Prss34 Mast cell protease-11, Mus musculus [Q80UR4]

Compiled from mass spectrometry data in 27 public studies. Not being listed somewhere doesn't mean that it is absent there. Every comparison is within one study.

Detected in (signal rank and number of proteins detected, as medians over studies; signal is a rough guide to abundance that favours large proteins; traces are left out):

* blood basophils; rank 3 of 3700 (1 study)
* lineage-negative bone marrow cells; rank 58 of 4000 (1 study)
* peritoneal mast cells; rank 100 of 4700 (1 study)
* blood myeloid cells; rank 170 of 6000 (1 study)
* calvaria; rank 250 of 4600 (1 study)
* pelvis; rank 430 of 6100 (1 study)
* femur; rank 530 of 6200 (1 study)
* forearm bone; rank 550 of 6400 (1 study)
* bone marrow; rank 530 of 4400 (4 studies, 400 to 1200)
* preosteoclasts; rank 1000 of 5600 (1 study)
* splenic red pulp macrophages; rank 1300 of 6400 (1 study)
* bone marrow inflammatory monocytes; rank 1300 of 6700 (1 study)
* peritoneal exudate cells; rank 1800 of 4700 (1 study)
* spleen; rank 2400 of 7500 (5 studies, 700 to 4900)
* lung; rank 3400 of 7900 (5 studies, 1900 to 5500)
* CD4+ T cells; rank 3200 of 7100 (3 studies, 3100 to 4300)
* hematopoietic progenitor cells; rank 3600 of 6600 (1 study)

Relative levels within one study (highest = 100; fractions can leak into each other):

* bone marrow 100, lung 27, spleen 16

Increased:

* liver of mice | CDAHFD vs regular chow | 2-fold (n=6)
* cultured primary mouse mast cells | IL-4 and IL-33 vs untreated | 1.9-fold (n=4)
* cultured primary mouse mast cells | IgE, IL-4 and IL-33 vs untreated | 3.8-fold (n=4)
* spleen of C57BL/6J mice | 4 weeks vs 1 week of age | 2.2-fold (n=10)

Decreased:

* lung tissue of mice | bleomycin-induced fibrosis at day 28 vs healthy day 0 | 2.4-fold (n=4)

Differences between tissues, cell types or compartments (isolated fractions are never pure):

* Mus musculus nuclear extract | lung vs liver, ZT10 | quantified only in Lung ZT10 (n=3)
* Mus musculus | sorted mast cells vs total peritoneal exudate cells | 53-fold higher (n=6)